# Protein abundance in cultured mouse Hoxb8-FL hematopoietic progenitor cells [1-434 of 2605]

Hoxb8-FL cells are mouse hematopoietic progenitors kept immortal by an estrogen-dependent Hoxb8 fusion. They are grown with estradiol and FLT3 ligand, and they keep myeloid and lymphoid potential once estradiol is withdrawn. Small batches of 10,000–20,000 cells were lysed, tandem-mass-tag labelled and fractionated to test a low-input proteomics workflow meant for rare blood stem cells.

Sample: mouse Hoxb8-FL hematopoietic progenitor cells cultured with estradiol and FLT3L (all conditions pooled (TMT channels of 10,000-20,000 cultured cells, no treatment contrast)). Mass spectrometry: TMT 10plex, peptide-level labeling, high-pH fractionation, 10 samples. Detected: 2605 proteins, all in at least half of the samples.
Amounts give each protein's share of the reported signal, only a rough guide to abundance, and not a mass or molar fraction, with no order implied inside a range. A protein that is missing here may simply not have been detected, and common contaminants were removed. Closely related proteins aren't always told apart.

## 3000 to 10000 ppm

- Aldoa
- Atp5f1a
- Calr
- Canx
- Eef2
- Eno1
- Fasn
- Flna
- Flnb
- Gapdh
- H4c1
- Hnrnpk
- Hnrnpu
- Hsp90ab1
- Hsp90b1
- Hspa5
- Hspa8
- Hspa9
- Hspd1
- Lmnb1
- Myh9
- Ncl
- P4hb
- Pdia3
- Pgk1
- Pkm
- Ppia
- Snd1
- Sptan1
- Sptbn1
- Tkt
- Tln1
- Vcp
- Vim

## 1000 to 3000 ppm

- Aars1
- Acat1
- Acly
- Aco2
- Actb
- Actn4
- Actr3
- Ahcy
- Aldh2
- Anxa2
- Arhgdib
- Arpc2
- Atic
- Atp5f1b
- Atp5f1c
- C3
- Cacybp
- Cad
- Calm3
- Cap1
- Cbx3
- Cbx5
- Cct2
- Cct3
- Cct4
- Cct5
- Cct6a
- Cct7
- Cct8
- Cdc37
- Cfl1
- Chd4
- Cltc
- Copb2
- Coro1a
- Ctsg
- Dars1
- Ddb1
- Ddx21
- Ddx39b
- Ddx3x
- Ddx5
- Dhx15
- Dhx9
- Dld
- Dnmt1
- Dpysl2
- Dync1h1
- Eef1a1
- Eef1g
- Eftud2
- Eif2s3x
- Eif3a
- Eif4a1
- Eif5a
- Eprs1
- F13a1
- Fbl
- Fermt3
- Fh
- Fkbp4
- Fn1
- Gart
- Gdi2
- Glud1
- Got2
- Gpi
- Gsn
- H1-1
- H1-4
- H1-5
- H2bc14
- Hadha
- Hdgf
- Hdlbp
- Hk3
- Hmgb1
- Hmgb2
- Hmgn2
- Hnrnpa1
- Hnrnpa2b1
- Hnrnpa3
- Hnrnpab
- Hnrnpc
- Hnrnpd
- Hnrnpl
- Hnrnpm
- Hsp90aa1
- Hspa4
- Hyou1
- Idh2
- Idh3a
- Immt
- Kars1
- Khsrp
- Kpnb1
- Lbr
- Lcp1
- Ldha
- Lgals1
- Lrpprc
- Macroh2a1
- Mars1
- Mcm2
- Mcm3
- Mcm4
- Mcm5
- Mcm6
- Mcm7
- Mdh1
- Mdh2
- Mki67
- Mpo
- Msn
- Mthfd1
- Mybbp1a
- Myl6
- Nolc1
- Nono
- Nop56
- Npm1
- Nudc
- Numa1
- Oxct1
- Pa2g4
- Pabpc1
- Paics
- Park7
- Parp1
- Pcna
- Pdia4
- Pdia6
- Pfn1
- Pgam1
- Pgd
- Phb1
- Phb2
- Phgdh
- Plcg2
- Ppib
- Ppid
- Prdx1
- Prmt1
- Prpf19
- Prpf8
- Psat1
- Psma1
- Psma6
- Psmb8
- Ptges3
- Ptma
- Ptprc
- Rack1
- Raly
- Ran
- Ranbp1
- Rbmxl1
- Rcc2
- Rpl10a
- Rpl13
- Rpl17
- Rpl18a
- Rpl23a
- Rpl29
- Rpl3
- Rpl35a
- Rpl4
- Rpl5
- Rpl6
- Rpl7
- Rpl7a
- Rpl8
- Rpn1
- Rps10
- Rps11
- Rps16
- Rps19
- Rps2
- Rps3
- Rps3a
- Rps4x
- Rps7
- Rps8
- Rps9
- Rpsa
- Rrbp1
- Rrm1
- Ruvbl1
- Sae1
- Sdha
- Serbp1
- Set
- Sf3a1
- Sf3b3
- Sfpq
- Slc25a3
- Slc25a5
- Smarca5
- Smc1a
- Smc2
- Smc4
- Snrnp200
- Srsf1
- Ssb
- Stip1
- Stmn1
- Syncrip
- Taldo1
- Tcp1
- Tfrc
- Thbs1
- Thrap3
- Top1
- Top2a
- Tpi1
- Tpr
- Trap1
- Trim28
- Uba1
- Vars1
- Vcl
- Vdac1
- Vdac2
- Wdr1
- Ywhae
- Ywhaz

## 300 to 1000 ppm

- Abce1
- Acaca
- Acadl
- Acin1
- Actr2
- Adh5
- Ahsa1
- Ak2
- Akr1b1
- Anxa1
- Anxa5
- Anxa6
- Apex1
- Arhgdia
- Arpc1b
- Arpc4
- Asph
- Ass1
- Atp2a2
- Atp5pd
- Atp5po
- Bcap31
- Bclaf1
- Bin2
- Ca2
- Caprin1
- Capzb
- Cdc42
- Cdc5l
- Clic1
- Cnbp
- Copa
- Cotl1
- Cox4i1
- Cox6b1
- Cs
- Csde1
- Cse1l
- Ddost
- Dlst
- Dnajc8
- Dsp
- Echs1
- Eef1d
- Eif1a
- Eif2s1
- Eif3b
- Eif3c
- Eif3g
- Eif3i
- Eif3l
- Eif4b
- Eif4g1
- Eif4h
- Elavl1
- Esd
- Etf1
- Etfa
- Ezr
- Fubp1
- Fus
- Ganab
- Gm2a
- Gmps
- Gspt1
- Gusb
- H2az1
- Hcfc1
- Hist2h2aa1
- Hk1
- Hnrnpa0
- Hnrnpf
- Hnrnpul2
- Hp1bp3
- Hspe1
- Iars1
- Igf2bp3
- Impdh2
- Ipo5
- Itgb1
- Lars1
- Lgals9
- Lig1
- Lmnb2
- Magoh
- Mat2a
- Matr3
- Mlec
- Msh6
- Mthfd1l
- Naca
- Nars1
- Nnt
- Nsfl1c
- Nsun2
- Pdap1
- Pdha1
- Pdhb
- Pgls
- Plec
- Pnp
- Por
- Prdx2
- Prdx6
- Prkcsh
- Psip1
- Psma3
- Psma4
- Psmc1
- Psmc3
- Psmc5
- Psmd1
- Psmd11
- Psmd2
- Psmd3
- Ptpn6
- Puf60
- Rab11b
- Rab7a
- Ranbp2
- Rars1
- Rbm14
- Rdx
- Rhoa
- Rnh1
- Rpl12
- Rpl13a
- Rpl15
- Rpl22
- Rpl24
- Rpl26
- Rpl28
- Rpl30
- Rpl34
- Rpl9
- Rplp0
- Rplp2
- Rps12
- Rps15a
- Rps17
- Rps18
- Rps20
- Rps5
- Rps6
- Ruvbl2
- Septin2
- Sf3b1
- Smarcc1
- Smc3
- Snrnp70
- Sod1
- Sord
- Srrm2
- Srrt
- Srsf3
- Strap
- Sub1
- Sucla2
- Tagln2
- Tardbp
- Tars1
- Tcof1
- Tomm70
- Top2b
- Tra2b
- Tubb5
- Tufm
- Txn
- Uggt1
- Upf1
- Uqcrc2
- Usp14
- Usp5
- Ywhag

Nucleolin, histones, translation factors, glycolytic enzymes and cytosolic chaperones fill the top ranks, as expected for rapidly dividing cells. The endoplasmic reticulum folding machinery (BiP, endoplasmin, calreticulin, calnexin and several protein disulfide-isomerases) is also prominent. The leukocyte-specific actin-bundling protein plastin-2 ranks highly, which fits the cells' hematopoietic origin. All channels derive from a single cultured cell line, so they are repeat samples rather than independent individuals.